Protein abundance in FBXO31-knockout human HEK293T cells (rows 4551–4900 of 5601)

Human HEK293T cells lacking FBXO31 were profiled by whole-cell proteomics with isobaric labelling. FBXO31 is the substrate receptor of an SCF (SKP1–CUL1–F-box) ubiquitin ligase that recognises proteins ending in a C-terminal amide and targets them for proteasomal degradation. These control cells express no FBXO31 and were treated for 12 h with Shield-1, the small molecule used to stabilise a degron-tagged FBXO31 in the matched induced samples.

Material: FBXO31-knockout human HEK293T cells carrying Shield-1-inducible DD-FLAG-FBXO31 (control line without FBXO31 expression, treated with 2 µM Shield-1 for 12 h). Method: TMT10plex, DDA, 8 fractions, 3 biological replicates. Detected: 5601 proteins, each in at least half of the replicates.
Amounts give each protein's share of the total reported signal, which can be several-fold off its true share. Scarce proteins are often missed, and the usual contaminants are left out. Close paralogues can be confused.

rank	gene	description	abundance (ppm)
4551	RGS10	Regulator of G-protein signaling 10	23
4552	HJURP	Holliday junction recognition protein	23
4553	IGF1R	Insulin-like growth factor 1 receptor	23
4554	DNAJB4	DnaJ homolog subfamily B member 4	23
4555	BTBD1	BTB/POZ domain-containing protein 1	23
4556	CACUL1	CDK2-associated and cullin domain-containing protein 1	23
4557	C2CD5	C2 domain-containing protein 5	23
4558	RPS6KB2	Ribosomal protein S6 kinase beta-2	23
4559	CBX2	Chromobox protein homolog 2	23
4560	EXO1	Exonuclease 1	23
4561	PRPS2	Ribose-phosphate pyrophosphokinase 2	23
4562	RFT1	Man(5)GlcNAc(2)-PP-dolichol translocation protein RFT1	23
4563	PCGF1	Polycomb group RING finger protein 1	23
4564	SLC16A10	Monocarboxylate transporter 10	23
4565	FAR1	Fatty acyl-CoA reductase 1	23
4566	ZNF703	Zinc finger protein 703	23
4567	PAPOLG	Poly(A) polymerase gamma	23
4568	SLC5A6	Sodium-dependent multivitamin transporter	23
4569	FEM1B	Protein fem-1 homolog B	23
4570	KDM1B	Lysine-specific histone demethylase 2	23
4571	AAK1	AP2-associated protein kinase 1	23
4572	GLB1L2	Beta-galactosidase-1-like protein 2	23
4573	APOL2	Apolipoprotein L2	23
4574	UBE2J1	Ubiquitin-conjugating enzyme E2 J1	23
4575	WASHC5	WASH complex subunit 5	23
4576	ENTR1	Endosome-associated-trafficking regulator 1	23
4577	ARHGAP8	Rho GTPase-activating protein 8	23
4578	GAMT	Guanidinoacetate N-methyltransferase	23
4579	TRIM9	E3 ubiquitin-protein ligase TRIM9	23
4580	MCCC1	Methylcrotonoyl-CoA carboxylase subunit alpha, mitochondrial	23
4581	BRAF	Serine/threonine-protein kinase B-raf	23
4582	MAPK9	Mitogen-activated protein kinase 9	23
4583	CIZ1	Cip1-interacting zinc finger protein	23
4584	TMEM160	Transmembrane protein 160	23
4585	FAHD1	Oxaloacetate tautomerase FAHD1, mitochondrial	23
4586	EYA3	Protein phosphatase EYA3	23
4587	IFRD1	Interferon-related developmental regulator 1	23
4588	TSC22D2	TSC22 domain family protein 2	22
4589	TTC28	Tetratricopeptide repeat protein 28	22
4590	TRMT10A	tRNA methyltransferase 10 homolog A	22
4591	TSEN2	tRNA-splicing endonuclease subunit Sen2	22
4592	SQSTM1	Sequestosome-1	22
4593	RCCD1	RCC1 domain-containing protein 1	22
4594	PAIP2	Polyadenylate-binding protein-interacting protein 2	22
4595	MAX	Protein max	22
4596	MYO19	Unconventional myosin-XIX	22
4597	EIF2AK4	eIF-2-alpha kinase GCN2	22
4598	QPCTL	Glutaminyl-peptide cyclotransferase-like protein	22
4599	SEL1L	Protein sel-1 homolog 1	22
4600	CERS5	Ceramide synthase 5	22
4601	PLXNA1	Plexin-A1	22
4602	VKORC1L1	Vitamin K epoxide reductase complex subunit 1-like protein 1	22
4603	RPUSD4	Pseudouridylate synthase RPUSD4, mitochondrial	22
4604	TDP2	Tyrosyl-DNA phosphodiesterase 2	22
4605	ATRAID	All-trans retinoic acid-induced differentiation factor	22
4606	ITGA4	Integrin alpha-4	22
4607	VASP	Vasodilator-stimulated phosphoprotein	22
4608	XPC	DNA repair protein complementing XP-C cells	22
4609	HSPA12A	Heat shock 70 kDa protein 12A	22
4610	ARLN	Sarcoplasmic/endoplasmic reticulum calcium ATPase regulator ARLN	22
4611	GDE1	Glycerophosphodiester phosphodiesterase 1	22
4612	ZNF22	Zinc finger protein 22	22
4613	SDC2	Syndecan-2	22
4614	EAF1	ELL-associated factor 1	22
4615	MOXD1	DBH-like monooxygenase protein 1	22
4616	ING3	Inhibitor of growth protein 3	22
4617	NSD1	Histone-lysine N-methyltransferase, H3 lysine-36 specific	22
4618	ABI2	Abl interactor 2	22
4619	RILPL1	RILP-like protein 1	22
4620	ZNF579	Zinc finger protein 579	22
4621	MRPL51	Large ribosomal subunit protein mL51	22
4622	FOXC1	Forkhead box protein C1	22
4623	CIAO3	Cytosolic iron-sulfur assembly component 3	22
4624	STAM2	Signal transducing adapter molecule 2	22
4625	VPS11	Vacuolar protein sorting-associated protein 11 homolog	22
4626	PTK2	Focal adhesion kinase 1	22
4627	FN1	Fibronectin	22
4628	ATRN	Attractin	22
4629	GOSR2	Golgi SNAP receptor complex member 2	22
4630	GTF2H2	General transcription factor IIH subunit 2	22
4631	STX17	Syntaxin-17	22
4632	MTIF3	Translation initiation factor IF-3, mitochondrial	22
4633	PON2	Serum paraoxonase/arylesterase 2	22
4634	CPT1A	Carnitine O-palmitoyltransferase 1, liver isoform	22
4635	ZFAND5	AN1-type zinc finger protein 5	21
4636	COA6	Cytochrome c oxidase assembly factor 6 homolog	21
4637	RPIA	Ribose-5-phosphate isomerase	21
4638	SLC1A4	Neutral amino acid transporter A	21
4639	NCEH1	Neutral cholesterol ester hydrolase 1	21
4640	CARMIL1	F-actin-uncapping protein LRRC16A	21
4641	SPTY2D1	Protein SPT2 homolog	21
4642	EBP	3-beta-hydroxysteroid-Delta(8),Delta(7)-isomerase	21
4643	BLTP3A	Bridge-like lipid transfer protein family member 3A	21
4644	HEATR5B	HEAT repeat-containing protein 5B	21
4645	ANKRD52	Serine/threonine-protein phosphatase 6 regulatory ankyrin repeat subunit C	21
4646	UBE2E1	Ubiquitin-conjugating enzyme E2 E1	21
4647	PRKACB	cAMP-dependent protein kinase catalytic subunit beta	21
4648	SELENOO	Protein adenylyltransferase SelO, mitochondrial	21
4649	SGSH	N-sulphoglucosamine sulphohydrolase	21
4650	MRPS24	Small ribosomal subunit protein uS3m	21
4651	SAP30L	Histone deacetylase complex subunit SAP30L	21
4652	ZDBF2	DBF4-type zinc finger-containing protein 2	21
4653	POFUT1	GDP-fucose protein O-fucosyltransferase 1	21
4654	FBXO11	F-box only protein 11	21
4655	BLOC1S3	Biogenesis of lysosome-related organelles complex 1 subunit 3	21
4656	DHRS13	Dehydrogenase/reductase SDR family member 13	21
4657	TMEM41A	Transmembrane protein 41A	21
4658	RANBP10	Ran-binding protein 10	21
4659	TFE3	Transcription factor E3	21
4660	S100A9	Protein S100-A9	21
4661	MTMR14	Phosphatidylinositol-3,5-bisphosphate 3-phosphatase MTMR14	21
4662	VHL	von Hippel-Lindau disease tumor suppressor	21
4663	GPN1	GPN-loop GTPase 1	21
4664	NAGLU	Alpha-N-acetylglucosaminidase	21
4665	GIT2	ARF GTPase-activating protein GIT2	21
4666	MAGED1	Melanoma-associated antigen D1	21
4667	GPS2	G protein pathway suppressor 2	21
4668	ZNF346	Zinc finger protein 346	21
4669	KDM6A	Lysine-specific demethylase 6A	21
4670	ZNHIT3	Zinc finger HIT domain-containing protein 3	21
4671	RAB3IP	Rab-3A-interacting protein	21
4672	PMS2	Mismatch repair endonuclease PMS2	21
4673	CHCHD6	MICOS complex subunit MIC25	21
4674	DCK	Deoxycytidine kinase	21
4675	GID8	Glucose-induced degradation protein 8 homolog	21
4676	PCYOX1L	Prenylcysteine oxidase 1-like	21
4677	MAN2A1	Alpha-mannosidase 2	21
4678	KDSR	3-ketodihydrosphingosine reductase	21
4679	FOXRED1	FAD-dependent oxidoreductase domain-containing protein 1	21
4680	SPRYD7	SPRY domain-containing protein 7	21
4681	ZNF227	Zinc finger protein 227	21
4682	HOXA10	Homeobox protein Hox-A10	21
4683	NTHL1	Endonuclease III-like protein 1	21
4684	ALG9	Alpha-1,2-mannosyltransferase ALG9	21
4685	TMEM168	Transmembrane protein 168	21
4686	RBP1	Retinol-binding protein 1	21
4687	AHCYL2	Adenosylhomocysteinase 3	21
4688	PRPF39	Pre-mRNA-processing factor 39	21
4689	ZNF664	Zinc finger protein 664	21
4690	ABL1	Tyrosine-protein kinase ABL1	21
4691	ZMYND11	Zinc finger MYND domain-containing protein 11	21
4692	USP34	Ubiquitin carboxyl-terminal hydrolase 34	21
4693	BAG1	BAG family molecular chaperone regulator 1	21
4694	SUV39H2	Histone-lysine N-methyltransferase SUV39H2	21
4695	RIDA	2-iminobutanoate/2-iminopropanoate deaminase	21
4696	DESI2	Deubiquitinase DESI2	20
4697	EEF1AKMT4	EEF1A lysine methyltransferase 4	20
4698	WDR45	WD repeat domain phosphoinositide-interacting protein 4	20
4699	TAX1BP3	Tax1-binding protein 3	20
4700	RTN1	Reticulon-1	20
4701	GJA1	Gap junction alpha-1 protein	20
4702	STK11IP	Serine/threonine-protein kinase 11-interacting protein	20
4703	DUS2	tRNA-dihydrouridine(20) synthase [NAD(P)+]-like	20
4704	CCDC97	Coiled-coil domain-containing protein 97	20
4705	SLC25A21	Mitochondrial 2-oxodicarboxylate carrier	20
4706	DENND10	DENN domain-containing protein 10	20
4707	ZNRD2	Protein ZNRD2	20
4708	STX16	Syntaxin-16	20
4709	MTERF3	Transcription termination factor 3, mitochondrial	20
4710	SPIN1	Spindlin-1	20
4711	USP33	Ubiquitin carboxyl-terminal hydrolase 33	20
4712	PHACTR4	Phosphatase and actin regulator 4	20
4713	VTI1A	Vesicle transport through interaction with t-SNAREs homolog 1A	20
4714	ENPP4	Bis(5'-adenosyl)-triphosphatase ENPP4	20
4715	NUDT19	Acyl-coenzyme A diphosphatase NUDT19	20
4716	PLGRKT	Plasminogen receptor (KT)	20
4717	UBAP1	Ubiquitin-associated protein 1	20
4718	NF2	Merlin	20
4719	DSCC1	Sister chromatid cohesion protein DCC1	20
4720	POMGNT2	Protein O-linked-mannose beta-1,4-N-acetylglucosaminyltransferase 2	20
4721	NDUFV3	NADH dehydrogenase [ubiquinone] flavoprotein 3, mitochondrial	20
4722	TMEM205	Transmembrane protein 205	20
4723	CDK16	Cyclin-dependent kinase 16	20
4724	MAPT	Microtubule-associated protein tau	20
4725	GOLT1B	Vesicle transport protein GOT1B	20
4726	SLC39A3	Zinc transporter ZIP3	20
4727	ADGRL2	Adhesion G protein-coupled receptor L2	20
4728	KLHL9	Kelch-like protein 9	20
4729	TBC1D5	TBC1 domain family member 5	20
4730	DCTD	Deoxycytidylate deaminase	20
4731	SVIL	Supervillin	20
4732	CACNA2D1	Voltage-dependent calcium channel subunit alpha-2/delta-1	20
4733	TAPT1	Transmembrane anterior posterior transformation protein 1 homolog	20
4734	PALM	Paralemmin-1	20
4735	GKAP1	G kinase-anchoring protein 1	20
4736	CDC42EP4	Cdc42 effector protein 4	20
4737	CDKN2C	Cyclin-dependent kinase 4 inhibitor C	20
4738	GRPEL2	GrpE protein homolog 2, mitochondrial	20
4739	CHMP6	Charged multivesicular body protein 6	20
4740	TDG	G/T mismatch-specific thymine DNA glycosylase	20
4741	GNAO1	Guanine nucleotide-binding protein G(o) subunit alpha	20
4742	UBP1	Upstream-binding protein 1	20
4743	GSTCD	Glutathione S-transferase C-terminal domain-containing protein	19
4744	VKORC1	Vitamin K epoxide reductase complex subunit 1	19
4745	MYO10	Unconventional myosin-X	19
4746	HS2ST1	Heparan sulfate 2-O-sulfotransferase 1	19
4747	C3orf38	Uncharacterized protein C3orf38	19
4748	NAT1	Arylamine N-acetyltransferase 1	19
4749	UNK	RING finger protein unkempt homolog	19
4750	SC5D	Lathosterol oxidase	19
4751	UBL5	Ubiquitin-like protein 5	19
4752	TAMM41	Phosphatidate cytidylyltransferase, mitochondrial	19
4753	SLC38A1	Sodium-coupled neutral amino acid symporter 1	19
4754	MED7	Mediator of RNA polymerase II transcription subunit 7	19
4755	SMYD3	Histone-lysine N-methyltransferase SMYD3	19
4756	ATP6V1G1	V-type proton ATPase subunit G 1	19
4757	BRI3BP	BRI3-binding protein	19
4758	VPS41	Vacuolar protein sorting-associated protein 41 homolog	19
4759	VARS2	Valine--tRNA ligase, mitochondrial	19
4760	IFT81	Intraflagellar transport protein 81 homolog	19
4761	GMEB1	Glucocorticoid modulatory element-binding protein 1	19
4762	ARMC10	Armadillo repeat-containing protein 10	19
4763	MBLAC2	Acyl-coenzyme A thioesterase MBLAC2	19
4764	KBTBD2	Kelch repeat and BTB domain-containing protein 2	19
4765	ZNF800	Zinc finger protein 800	19
4766	TCP11L1	T-complex protein 11-like protein 1	19
4767	ERCC6	DNA excision repair protein ERCC-6	19
4768	RAD54L2	Helicase ARIP4	19
4769	ZC3H8	Zinc finger CCCH domain-containing protein 8	19
4770	CSNK1D	Casein kinase I isoform delta	19
4771	PRMT6	Protein arginine N-methyltransferase 6	19
4772	PEDS1	Plasmanylethanolamine desaturase 1	19
4773	NAA20	N-alpha-acetyltransferase 20	19
4774	SMYD5	Protein-lysine N-trimethyltransferase SMYD5	19
4775	CDK13	Cyclin-dependent kinase 13	19
4776	SELENOS	Selenoprotein S	19
4777	TOM1L1	TOM1-like protein 1	19
4778	GMEB2	Glucocorticoid modulatory element-binding protein 2	19
4779	SYVN1	E3 ubiquitin-protein ligase synoviolin	19
4780	GGT7	Glutathione hydrolase 7	19
4781	TRAPPC2B	Trafficking protein particle complex subunit 2B	19
4782	ANXA1	Annexin A1	19
4783	ASL	Argininosuccinate lyase	19
4784	ECSIT	Evolutionarily conserved signaling intermediate in Toll pathway, mitochondrial	19
4785	RP9	Retinitis pigmentosa 9 protein	19
4786	GTF2H3	General transcription factor IIH subunit 3	19
4787	GNG5	Guanine nucleotide-binding protein G(I)/G(S)/G(O) subunit gamma-5	19
4788	COQ6	Ubiquinone biosynthesis monooxygenase COQ6, mitochondrial	19
4789	TPRKB	EKC/KEOPS complex subunit TPRKB	18
4790	TNIP1	TNFAIP3-interacting protein 1	18
4791	MOB2	MOB kinase activator 2	18
4792	LRCH2	Leucine-rich repeat and calponin homology domain-containing protein 2	18
4793	TOM1	Target of Myb1 membrane trafficking protein	18
4794	MRPS17	Small ribosomal subunit protein uS17m	18
4795	DLG3	Disks large homolog 3	18
4796	KDM3A	Lysine-specific demethylase 3A	18
4797	PIGK	GPI-anchor transamidase	18
4798	DCAF16	DDB1- and CUL4-associated factor 16	18
4799	FAU	Ubiquitin-like FUBI-ribosomal protein eS30 fusion protein	18
4800	TOR1B	Torsin-1B	18
4801	BCKDHB	2-oxoisovalerate dehydrogenase subunit beta, mitochondrial	18
4802	MEIOC	Meiosis-specific coiled-coil domain-containing protein MEIOC	18
4803	ZCCHC9	Zinc finger CCHC domain-containing protein 9	18
4804	MRPS14	Small ribosomal subunit protein uS14m	18
4805	FBXO21	F-box only protein 21	18
4806	HDAC3	Histone deacetylase 3	18
4807	RABEP2	Rab GTPase-binding effector protein 2	18
4808	KDM4A	Lysine-specific demethylase 4A	18
4809	EHBP1	EH domain-binding protein 1	18
4810	ANKRD26	Ankyrin repeat domain-containing protein 26	18
4811	UBE2D1	Ubiquitin-conjugating enzyme E2 D1	18
4812	INPP5K	Inositol polyphosphate 5-phosphatase K	18
4813	SIPA1L3	Signal-induced proliferation-associated 1-like protein 3	18
4814	ABLIM1	Actin-binding LIM protein 1	18
4815	RBM4B	RNA-binding protein 4B	18
4816	DONSON	Protein downstream neighbor of Son	18
4817	KHNYN	Protein KHNYN	18
4818	E2F3	Transcription factor E2F3	18
4819	SFT2D3	Vesicle transport protein SFT2C	18
4820	STIM2	Stromal interaction molecule 2	18
4821	POLR2D	DNA-directed RNA polymerase II subunit RPB4	18
4822	ABCB6	ATP-binding cassette sub-family B member 6	18
4823	MANEAL	Glycoprotein endo-alpha-1,2-mannosidase-like protein	18
4824	RAB3D	Ras-related protein Rab-3D	18
4825	CBLL1	E3 ubiquitin-protein ligase Hakai	18
4826	ERAP1	Endoplasmic reticulum aminopeptidase 1	18
4827	RAB6B	Ras-related protein Rab-6B	18
4828	ING1	Inhibitor of growth protein 1	18
4829	GRK6	G protein-coupled receptor kinase 6	18
4830	PIAS1	E3 SUMO-protein ligase PIAS1	18
4831	HERC4	Probable E3 ubiquitin-protein ligase HERC4	18
4832	ARL6	ADP-ribosylation factor-like protein 6	18
4833	GLT8D1	Glycosyltransferase 8 domain-containing protein 1	18
4834	OBI1	ORC ubiquitin ligase 1	18
4835	RNF181	E3 ubiquitin-protein ligase RNF181	18
4836	MYO9B	Unconventional myosin-IXb	18
4837	ADAM9	Disintegrin and metalloproteinase domain-containing protein 9	18
4838	PHF2	Lysine-specific demethylase PHF2	18
4839	ATP2B4	Plasma membrane calcium-transporting ATPase 4	18
4840	LPCAT3	Lysophospholipid acyltransferase 5	18
4841	MFF	Mitochondrial fission factor	18
4842	TMEM97	Sigma intracellular receptor 2	17
4843	FBXO38	F-box only protein 38	17
4844	MCAM	Cell surface glycoprotein MUC18	17
4845	CBL	E3 ubiquitin-protein ligase CBL	17
4846	ITPK1	Inositol-tetrakisphosphate 1-kinase	17
4847	PDZD8	PDZ domain-containing protein 8	17
4848	GUF1	Translation factor GUF1, mitochondrial	17
4849	NDUFAB1	Acyl carrier protein, mitochondrial	17
4850	ADA	Adenosine deaminase	17
4851	RWDD4	RWD domain-containing protein 4	17
4852	KIF1C	Kinesin-like protein KIF1C	17
4853	NUDT16	U8 snoRNA-decapping enzyme	17
4854	SCFD2	Sec1 family domain-containing protein 2	17
4855	CRBN	Protein cereblon	17
4856	ARRDC1	Arrestin domain-containing protein 1	17
4857	KHK	Ketohexokinase	17
4858	E2F4	Transcription factor E2F4	17
4859	AGGF1	Angiogenic factor with G patch and FHA domains 1	17
4860	PTRHD1	Putative peptidyl-tRNA hydrolase PTRHD1	17
4861	C1orf174	UPF0688 protein C1orf174	17
4862	NUDT4	Diphosphoinositol polyphosphate phosphohydrolase 2	17
4863	DCP1B	mRNA-decapping enzyme 1B	17
4864	EMB	Embigin	17
4865	LMBRD1	Lysosomal cobalamin transport escort protein LMBD1	17
4866	TARS3	Threonine--tRNA ligase 2, cytoplasmic	17
4867	FBXO5	F-box only protein 5	17
4868	CLN5	Bis(monoacylglycero)phosphate synthase CLN5	17
4869	FAM234B	Protein FAM234B	17
4870	VAV2	Guanine nucleotide exchange factor VAV2	17
4871	NR2F6	Nuclear receptor subfamily 2 group F member 6	17
4872	CENPM	Centromere protein M	17
4873	MIF4GD	MIF4G domain-containing protein	17
4874	ALKBH8	tRNA (carboxymethyluridine(34)-5-O)-methyltransferase ALKBH8	17
4875	MRPL13	Large ribosomal subunit protein uL13m	17
4876	COMMD5	COMM domain-containing protein 5	17
4877	RB1CC1	RB1-inducible coiled-coil protein 1	17
4878	SLC35E1	Solute carrier family 35 member E1	17
4879	SCNM1	Sodium channel modifier 1	17
4880	CNOT6L	CCR4-NOT transcription complex subunit 6-like	17
4881	BECN1	Beclin-1	17
4882	TRAPPC9	Trafficking protein particle complex subunit 9	17
4883	VEZT	Vezatin	17
4884	MOB4	MOB-like protein phocein	17
4885	ZNF771	Zinc finger protein 771	17
4886	CHPF2	Chondroitin sulfate glucuronyltransferase	17
4887	CTSC	Dipeptidyl peptidase 1	17
4888	ATP7B	Copper-transporting ATPase 2	17
4889	BIN3	Bridging integrator 3	17
4890	METTL17	Ribosome assembly protein METTL17, mitochondrial	17
4891	NDUFA11	NADH dehydrogenase [ubiquinone] 1 alpha subcomplex subunit 11	17
4892	IBTK	Inhibitor of Bruton tyrosine kinase	17
4893	PDE6D	Retinal rod rhodopsin-sensitive cGMP 3',5'-cyclic phosphodiesterase subunit delta	16
4894	DTNBP1	Dysbindin	16
4895	MYL6B	Myosin light chain 6B	16
4896	AMD1	S-adenosylmethionine decarboxylase proenzyme	16
4897	SIRT5	NAD-dependent protein deacylase sirtuin-5, mitochondrial	16
4898	TRIT1	tRNA dimethylallyltransferase	16
4899	SCML1	Sex comb on midleg-like protein 1	16
4900	TOM1L2	TOM1-like protein 2	16